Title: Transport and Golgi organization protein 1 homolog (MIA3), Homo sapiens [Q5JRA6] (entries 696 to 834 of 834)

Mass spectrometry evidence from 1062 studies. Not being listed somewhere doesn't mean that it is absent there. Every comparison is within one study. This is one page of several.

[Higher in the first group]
• CSC-enriched spheroids in serum-free 3D culture vs adherent parental cells in serum-containing medium, in human HCT116 colorectal cancer cells: 2.9× (n=3)
• day 20 of HC3X differentiation vs day 0 undifferentiated, in human induced pluripotent stem cells undergoing hepatogenic differentiation: 1.8× (n=4)
• RSL3 vs vehicle (DMSO), in human HT-1080 fibrosarcoma cells: 1.3× (n=3)
• MERS-CoV infection (24 h) vs mock, in human Huh7 hepatoma cells: 1.3× (n=3)
• serum starvation (0.01% FBS, 1 day) vs complete medium, in proliferative early-passage human IMR90 lung fibroblasts: 1.6× (n=3)
• Crohn's disease vs healthy control, in intestinal biopsies (ileum or colon) from newly diagnosed, treatment-naive patients and healthy controls: 1.8× (n=67)
• HSV-1 (MOI 1, 5 days) vs mock infection, in human iPSC-derived (KOLF2.1J) neurons differentiated for 21 days: 1.9× (n=3)
• day 4 of differentiation vs day 0 iPSCs, in human Ff-I01 iPSCs differentiated into hepatocyte-like cells in 2D culture: 1.4× (n=2)
• day 7 of differentiation vs day 0 iPSCs, in human Ff-I01 iPSCs differentiated into hepatocyte-like cells in 2D culture: 1.9× (n=3)
• day 9 of differentiation vs day 0 iPSCs, in human Ff-I01 iPSCs differentiated into hepatocyte-like cells in 2D culture: 1.7× (n=3)
• day 11 of differentiation vs day 0 iPSCs, in human Ff-I01 iPSCs differentiated into hepatocyte-like cells in 2D culture: 2.2× (n=3); this study has 3 more such comparisons
• 50 µM forskolin (24 h) vs ethanol solvent control, in human KGN granulosa tumor cells: 1.5× (n=3)
• differentiation day 3 (72 h) vs proliferating myoblasts (day -1), in immortalized human KM155C25 skeletal muscle satellite cells: 1.4× (n=3)
• differentiation day 4 (96 h) vs proliferating myoblasts (day -1), in immortalized human KM155C25 skeletal muscle satellite cells: 1.4× (n=3)
• LNCaP prostate cancer cells vs benign RWPE-1 cells, both in MEM, in human LNCaP prostate cancer cells vs human RWPE-1 benign prostate epithelial cells: 2× (n=3)
• 10 nM R1881 vs ethanol vehicle, in human LNCaP cells grown in charcoal-stripped serum medium: 2.3× (n=3)
• TGF-β1 (10 days) vs untreated, in human MCF10A cells: 1.3× (n=2)
• co-culture with neural progenitor cells vs spheroids alone, in human MCF-7 breast cancer cells FACS-sorted from 3D spheroids: 1.3× (n=4)
• STARD7 shRNA knockdown vs control shRNA, in human MCF7 breast cancer cells: 2× (n=3)
• doxycycline-induced CDS2 knockout vs DMSO vehicle, in human OMM2.5 uveal melanoma cells expressing Cas9 with a doxycycline-inducible CDS2 sgRNA: 1.4× (n=3)
• JWJ-01-306 (5 days) vs DMSO, in human pancreatic ductal adenocarcinoma cells: 1.6× (n=3)
• long-term zinc treatment vs untreated, in human PC-3 prostate cancer cells: 1.5× (n=3)
• PC3 prostate cancer cells vs benign RWPE-1 cells, both in MEM, in human PC3 prostate cancer cells vs human RWPE-1 benign prostate epithelial cells: 1.9× (n=3)
• compound T (48 h) vs DMSO, in human PC3 cells: 1.6× (n=3)
• retinoic acid (7 days) vs vehicle, in human SH-SY5Y neuroblastoma cells: 1.6× (n=3)
• retinoic acid in 10% FBS for 6 days vs undifferentiated, in human SH-SY5Y neuroblastoma cells: 1.5× (n=3)
• FB23-2 (8 µM, 24 h) vs DMSO, in patient-derived SU-DIPGXIII diffuse midline glioma cells: 2.1× (n=3)
• 40 nM bis-HTE-dd-cGAMP for 18 h vs untreated, in human THP-1 monocytic cells: 2× (n=4)
• TBXT-inhibiting DARPin D4 vs control DARPin E3_5, both with IGFBP3 knockout, in human UM-Chor1 chordoma cells expressing Cas9: 1.7× (n=3)
• GRASP55 knockout vs wild type, in secreted proteins in culture medium of human WI-26 fibroblasts: 1.5× (n=4)

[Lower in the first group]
• BT-549 triple-negative breast cancer cells vs non-tumorigenic MCF-10A cells, in human BT-549 breast cancer cells vs human MCF-10A breast epithelial cells: 1.7× (n=9)
• subarachnoid hemorrhage vs control, in cerebrospinal fluid from human patients: 1.6× (n=4)
• orthochromatic stage vs polychromatophilic stage, in FACS-sorted erythroid cells from in vitro differentiation of human CD34+ hematopoietic stem and progenitor cells: 1.5× (n=4)
• MG132 vs DMSO in cysteine-free medium, in human HEK293T cells: 1.8× (n=4)
• HNF4A DNA-binding domain deletion vs wild type, at day 9, in hepatic progenitor cells (day 9 of differentiation) derived from human embryonic stem cells: 1.7× (n=4)
• HNF4A DNA-binding domain deletion vs wild type, at day 16, in immature hepatocytes (day 16 of differentiation) derived from human embryonic stem cells: 2.2× (n=4)
• day 12 vs day 0 of neuronal differentiation, in H9 human embryonic stem cells differentiating into induced neurons by NGN2 induction: 1.4× (n=2)
• iPSC 201B7 vs parental dermal fibroblasts, in human induced pluripotent stem cells 201B7 vs human dermal fibroblasts HDF1388 in culture: 1.8× (n=3)
• ML792 (400 nM, 48 h) vs DMSO vehicle, in human ChiPS4 induced pluripotent stem cells: 1.8× (n=4)
• day 14 of neuronal differentiation vs undifferentiated iPSCs, in human KOLF2.1J iPSCs differentiated into neurons in culture: 1.5× (n=5)
• chronic BRAF-inhibitor resistant vs parental, both DMSO-treated, in human K029A melanoma cells: 1.7× (n=3)
• lymphocyte-rich hepatocellular carcinoma vs adjacent normal tissue, in formalin-fixed paraffin-embedded liver tissue from patients with hepatocellular carcinoma: quantified only in adjacent normal (n=13)
• MDA-MB-231 triple-negative breast cancer cells vs non-tumorigenic MCF-10A cells, in human MDA-MB-231 breast cancer cells vs human MCF-10A breast epithelial cells: 5.1× (n=9)
• radioresistant vs parental (radiosensitive), in human MDA-MB-231 triple-negative breast cancer cells: 1.8× (n=3)
• acinar cell carcinoma vs normal, in formalin-fixed paraffin-embedded pancreas tissue from people: 1.6× (n=9)
• pancreatoblastoma vs normal, in formalin-fixed paraffin-embedded pancreas tissue from people: 2.9× (n=9)
• pancreatic ductal adenocarcinoma vs normal, in formalin-fixed paraffin-embedded pancreas tissue from people: 3.4× (n=9)
• pancreatoblastoma vs acinar cell carcinoma, in formalin-fixed paraffin-embedded pancreas tissue from people: 1.9× (n=10)
• 10-fold excess cysteine vs complete medium (24 h), in human SKBR3 cells: 1.8× (n=3)

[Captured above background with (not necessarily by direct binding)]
• calnexin-HA pull-down vs untagged-cell pull-down, mock-infected, in anti-HA pull-downs of ER-enriched post-mitochondrial fractions from human A549 cells: 12× (n=6)
• IL-12alpha co-IP vs empty vector, both UV-irradiated, in co-immunoprecipitates from transfected human cells: 200× (n=3)
• IL-23alpha co-IP vs empty vector, both UV-irradiated, in co-immunoprecipitates from transfected human cells: 4.8× (n=3)
• TurboID-KCNK3 pull-down vs YFP or empty-vector control, in streptavidin pull-downs of biotinylated proteins from human cells expressing TurboID constructs: quantified only in TurboID-KCNK3 (n=4)
• APEX-KCNK3 pull-down vs YFP or empty-vector control, in streptavidin pull-downs of biotinylated proteins from human cells expressing APEX constructs: 9.9× (n=3)
• PRSS35-BirA-HA induced with doxycycline vs uninduced vehicle control, in streptavidin pull-downs from human primary fibroblasts expressing PRSS35-BirA-HA: quantified only in Dox PRSS35-BirA (n=3)
• PIH1D1 BioID vs EGFP BioID, with FBS, in streptavidin pull-downs of BioID-labelled proteins from human Flp-In T-REx 293 cells: 24× (n=3)
• PIH1D1 BioID vs EGFP BioID, starvation, in streptavidin pull-downs of BioID-labelled proteins from human Flp-In T-REx 293 cells: 10× (n=3)
• APEX2-CFTR WT pull-down vs non-transfected cells, in streptavidin pull-downs of biotinylated proteins from human HEK293 cells: 9.5× (n=3)
• anti-SSBP1 antibody vs control IgG, in antibody-guided proximity-labeling pull-downs from human HEK293T cells: quantified only in SSBP1 antibody (n=3)
• anti-TOMM20 antibody vs control IgG, in antibody-guided proximity-labeling pull-downs from human HEK293T cells: 6× (n=3)
• BirA-SMN vs BirA alone, in streptavidin pull-downs of biotinylated proteins from human HEK293T cells expressing BirA fusions: 10× (n=3)
• APEX2-SEC12 vs APEX2 alone, in TECPR2 mutant cells, in human 293T cells expressing APEX2 alone or APEX2-tagged ER exit site components: 6.1× (n=4)
• APEX2-SEC16A vs APEX2 alone, in TECPR2 mutant cells, in human 293T cells expressing APEX2 alone or APEX2-tagged ER exit site components: 3.6× (n=4)
• APEX2-SEC23A vs APEX2 alone, in TECPR2 mutant cells, in human 293T cells expressing APEX2 alone or APEX2-tagged ER exit site components: 7× (n=4)
• APEX2-SEC23B vs APEX2 alone, in TECPR2 mutant cells, in human 293T cells expressing APEX2 alone or APEX2-tagged ER exit site components: 7.1× (n=4); this study has 2 more such comparisons
• PLD3-FLAG pull-down vs untagged PLD3 control, in anti-FLAG pull-downs from human HEK293T cells co-expressing PLD3 and FICD: 8.4× (n=3)
• FICD-FLAG pull-down vs untagged FICD control, in anti-FLAG pull-downs from human HEK293T cells co-expressing FICD and PLD3: 5× (n=3)
• SunTag-tagged PFN1 C71G vs untagged PFN1 C71G, in streptavidin pull-downs from methanol-fixed human HEK293T cells expressing profilin 1 variants, labelled in trans with antibody-APEX2: 4.2× (n=3)
• ER-tag anti-HA IP vs control-tag IP, in human HEK293T cells expressing EMC3-mScarlet epitope-tag constructs: 2400× (n=3)
• IRE1α-TurboID vs V5-TurboID control, both with DMSO, in streptavidin pull-downs of biotinylated proteins from human HMC-1.2 mast cell leukemia cells expressing IRE1α-TurboID vs streptavidin pull-downs of biotinylated proteins from human HMC-1.2 mast cell leukemia cells expressing V5-TurboID: quantified only in IRE1a DMSO (n=3)
• IRE1α-TurboID vs V5-TurboID control, both with tunicamycin, in streptavidin pull-downs of biotinylated proteins from human HMC-1.2 mast cell leukemia cells expressing IRE1α-TurboID vs streptavidin pull-downs of biotinylated proteins from human HMC-1.2 mast cell leukemia cells expressing V5-TurboID: 6.3× (n=3)
• wild-type envelope pull-down vs control pull-down, in anti-FLAG pull-downs from human Huh7 cells expressing FLAG-tagged dengue virus envelope protein: 8.7× (n=3)
• E273T envelope pull-down vs control pull-down, in anti-FLAG pull-downs from human Huh7 cells expressing FLAG-tagged dengue virus envelope protein: 8.1× (n=3)
• GFP-TSPN6 pull-down vs GFP alone, in anti-GFP pull-downs from human MCF-7 cells overexpressing GFP-tagged proteins vs anti-GFP pull-downs from human MCF-7 cells overexpressing GFP: 5.8× (n=4)
• IFNAR1-TurboID vs Lyn11-GFP-TurboID, no IFN-α2, in streptavidin pull-downs of biotinylated proteins from human MRC-5/hTERT lung fibroblasts expressing TurboID fusions: quantified only in IFNAR1 0 min (n=2)
• IFNAR1-TurboID vs Lyn11-GFP-TurboID, both with IFN-α2 for 20 min, in streptavidin pull-downs of biotinylated proteins from human MRC-5/hTERT lung fibroblasts expressing TurboID fusions: quantified only in IFNAR1 20 min (n=3)
• IFNAR1-TurboID vs Lyn11-GFP-TurboID, both with IFN-α2 for 60 min, in streptavidin pull-downs of biotinylated proteins from human MRC-5/hTERT lung fibroblasts expressing TurboID fusions: quantified only in IFNAR1 60 min (n=3)
• anti-KMT9α pull-down vs rabbit IgG, in anti-rabbit IgG and antibody pull-downs from human PC-3M prostate cancer cells: 1700× (n=3)
• HILPDA-TurboID pull-down vs NES-TurboID pull-down, in streptavidin pull-downs from human RCC4 clear cell renal carcinoma cells expressing TurboID fusions: quantified only in HILPDA bait (n=2)
• OB-b3 probe (1 µM) vs null probe (20 µM), in biotin-azide Neutravidin pull-downs of photo-crosslinked probe-labelled proteins from human SJSA-1 cells: quantified only in OB-b3 probe (n=4)
• OB-b3 probe vs parent compound OB-b alone, in streptavidin-type (NeutrAvidin) enrichment of probe-labelled proteins from human SJSA-1 cells: quantified only in probe (n=4)
• Env BioID vs negative control, in BioID proximity-labelled proteins from human T-REx HEK293 cells: 6.3× (n=4)
• NS2A BioID vs negative control, in BioID proximity-labelled proteins from human T-REx HEK293 cells: 12× (n=3)
• NS2B BioID vs negative control, in BioID proximity-labelled proteins from human T-REx HEK293 cells: 4× (n=4)
• NS4A BioID vs negative control, in BioID proximity-labelled proteins from human T-REx HEK293 cells: 7.9× (n=4); this study has 2 more such comparisons

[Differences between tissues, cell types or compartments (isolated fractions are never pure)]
• late vs early endosomes, infected without amphotericin B, in Homo sapiens A549 cells: 1.7× lower (n=3)
• membrane/organelle fraction vs cytosol, resting cells, in Homo sapiens CD4+ T cells: 3.4× higher (n=3)
• isolated cerebral vessels vs bulk cortical tissue, in cortical brain tissue of healthy adult humans: 2.1× higher (n=4)
• nucleus vs cytoplasm in mock-infected cells, in Homo sapiens cultured cells: quantified only in mock cytoplasm (n=4)
• nuclear fraction vs cytoplasmic fraction, in Homo sapiens HEK293F cells: 3.8× higher (n=4)
• microsomes vs cell lysate, in human HEK293T cells expressing cleavable epitope-tagged REEP5: 2.6× higher (n=3)
• microsomes vs cell lysate, in human HEK293T cells expressing cleavable epitope-tagged SEC61b: 2.2× higher (n=3)
• hepatic stellate cells vs hepatocytes, in Homo sapiens: 3× lower (n=3)
• HLE cells vs PH5CH hepatocytes, in Homo sapiens: 2.1× lower (n=3)
• neurites vs somata, wild-type ZNF804A, in Homo sapiens iPSC-derived cortical neurons: 2.1× lower (n=5)
• liver sinusoidal endothelial cells vs hepatocytes, in Homo sapiens: 8× lower (n=3)
• MoVes vs small EVs, in extracellular vesicles from human MDA-MB-231 breast cancer cells: 12× higher (n=3)
• stroma vs tumor epithelium, in Homo sapiens: 2.9× lower (n=15)
• RKO cells vs iPSCs, in Homo sapiens: 1.6× lower (n=3)

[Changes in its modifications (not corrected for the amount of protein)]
• K1514 acetylation (Q5JRA6): MS-275 (3 µM, 24 h) vs untreated, in human HAP1 cells: 1.5× higher (n=3)
• S1539 phosphorylation (Q5JRA6): 30 min anti-IgM stimulation vs unstimulated, both with DMSO solvent, in human BL-2 Burkitt lymphoma cells: 1.5× higher (n=2)
• S1539 phosphorylation (Q5JRA6): Prostetin (250 nM, 1 h) vs DMSO, both stimulated with bFGF, in human D425 medulloblastoma cells: 1.4× lower (n=3)
• S1539 phosphorylation (Q5JRA6): vvDD-IL2 vaccinia virus infection vs mock, in human PANC-1 pancreatic carcinoma cells: 2.4× higher (n=4)
• S1553 phosphorylation (Q5JRA6): USP7 inhibitor (2 h) vs untreated, in human retinal pigment epithelial cells: 1.5× higher (n=3)
• S1553 phosphorylation (Q5JRA6): USP7 inhibitor (4 h) vs untreated, in human retinal pigment epithelial cells: 1.8× higher (n=2)
• S1553 phosphorylation (Q5JRA6): okadaic acid vs untreated, in human retinal pigment epithelial cells: 3.6× higher (n=3)
• S1702 phosphorylation (Q5JRA6): DYRK1B-SFB overexpression (doxycycline, 36 h) vs DYRK1B control line, in human RPE1 epithelial cells: 1.7× higher (n=2)
• S1706 phosphorylation (Q5JRA6): 10% serum (10 min) vs untreated, in human cardiac myocytes (HCM) in culture: 1.9× lower (n=4)
• S1706 phosphorylation (Q5JRA6): USP7 inhibitor (2 h) vs untreated, in human retinal pigment epithelial cells: 1.4× higher (n=3)
• S1706 phosphorylation (Q5JRA6): USP7 inhibitor (4 h) vs untreated, in human retinal pigment epithelial cells: 1.9× higher (n=2)
• S1706 phosphorylation (Q5JRA6): okadaic acid vs untreated, in human retinal pigment epithelial cells: 2.3× higher (n=3)
• S1706 phosphorylation (Q5JRA6): DYRK1A(WT)-SFB overexpression vs parental, in human RPE-1 retinal pigment epithelial cells: 1.9× higher (n=4)
• S1706 phosphorylation (Q5JRA6): kinase-dead DYRK1A(K188R)-SFB vs wild-type DYRK1A-SFB overexpression, in human RPE-1 retinal pigment epithelial cells: 1.8× lower (n=4)
• S1741 phosphorylation (Q5JRA6): differentiated adipocytes (solvent) vs preadipocytes, in differentiated human SGBS adipocytes at day 12 vs human SGBS preadipocytes: 2.1× higher (n=4)
• S186 phosphorylation (Q5JRA6): 8 days vs 0 min of differentiation, in human pluripotent stem cells differentiating into cerebral organoids: 1.9× lower (n=4)
• S1884 phosphorylation (Q5JRA6): 10% serum (10 min) vs untreated, in human BT-474 cells: 3.9× lower (n=4)
• S1884 phosphorylation (Q5JRA6): 10% serum (10 min) vs untreated, in human cardiac myocytes (HCM) in culture: 3.9× lower (n=4)
• S1884 phosphorylation (Q5JRA6): 10% serum (10 min) vs untreated, in human ML-1 cells: 17× lower (n=4)
• S1906 phosphorylation (Q5JRA6): MRTX1257 (24 h) vs DMSO, in human MIA PaCa-2 pancreatic cancer cells: 1.3× lower (n=4)
• S1906 phosphorylation (Q5JRA6): cisplatin for 24 h vs untreated, V5 control cells, in human OVCAR5 ovarian cancer cells: 1.7× higher (n=4)
• S1906 phosphorylation (Q5JRA6): cisplatin for 24 h vs untreated, V5-CT45 cells, in human OVCAR5 ovarian cancer cells: 1.8× higher (n=4)
• S1906 phosphorylation (Q5JRA6): USP7 inhibitor (2 h) vs untreated, in human retinal pigment epithelial cells: 2.1× lower (n=3)
• S1906 phosphorylation (Q5JRA6): USP7 inhibitor (4 h) vs untreated, in human retinal pigment epithelial cells: 2.4× lower (n=2)
• S1906 phosphorylation (Q5JRA6): okadaic acid vs untreated, in human retinal pigment epithelial cells: 1.4× lower (n=3)
• S1906 phosphorylation (Q5JRA6): DYRK1B-SFB overexpression (doxycycline, 36 h) vs DYRK1B control line, in human RPE1 epithelial cells: 2.3× lower (n=2)
• S1906 phosphorylation (Q5JRA6): 2 µM rosiglitazone vs solvent control, in differentiated human SGBS adipocytes at day 12: 1.9× higher (n=4)
• S358 phosphorylation (Q5JRA6): 8 days vs 0 min of differentiation, in human pluripotent stem cells differentiating into cerebral organoids: 2.1× lower (n=4)
• S407 phosphorylation (Q5JRA6): 1 µM L41 (72 h) vs untreated, in human U251 glioblastoma cells: 2× lower (n=4)
• S407 phosphorylation (Q5JRA6): 10 µM L41 (72 h) vs untreated, in human U251 glioblastoma cells: 9.8× lower (n=4)
• S407 phosphorylation (Q5JRA6): 10 µM ALGERNON (72 h) vs untreated, in human U251 glioblastoma cells: 1.9× lower (n=4)
• S727 phosphorylation (Q5JRA6): copanlisib plus subasumstat (24 h) vs vehicle control (24 h), in human pancreatic ductal adenocarcinoma cells: 1.6× higher (n=3)
• S727 phosphorylation (Q5JRA6): DYRK1A(WT)-SFB overexpression vs parental, in human RPE-1 retinal pigment epithelial cells: 1.7× higher (n=4)
• S727 phosphorylation (Q5JRA6): 4 days vs 0 min of differentiation, in human pluripotent stem cells differentiating into cerebral organoids: 3.6× lower (n=4)
• S727 phosphorylation (Q5JRA6): 8 days vs 0 min of differentiation, in human pluripotent stem cells differentiating into cerebral organoids: 4.3× lower (n=4)
• S876 phosphorylation (Q5JRA6): DYRK1A(WT)-SFB overexpression vs parental, in human RPE-1 retinal pigment epithelial cells: 2.7× higher (n=4)
• S876 phosphorylation (Q5JRA6): kinase-dead DYRK1A(K188R)-SFB vs wild-type DYRK1A-SFB overexpression, in human RPE-1 retinal pigment epithelial cells: 1.3× lower (n=4)
• S876 phosphorylation (Q5JRA6): 10 µM ALGERNON (72 h) vs untreated, in human U251 glioblastoma cells: 1.7× lower (n=4)
• T1733 and/or T1735 phosphorylation (Q5JRA6): 2 µM rosiglitazone vs solvent control, in differentiated human SGBS adipocytes at day 12: 5.1× lower (n=4)
• T1733 and/or T1735 phosphorylation (Q5JRA6): differentiated adipocytes (solvent) vs preadipocytes, in differentiated human SGBS adipocytes at day 12 vs human SGBS preadipocytes: quantified only in solvent (n=4)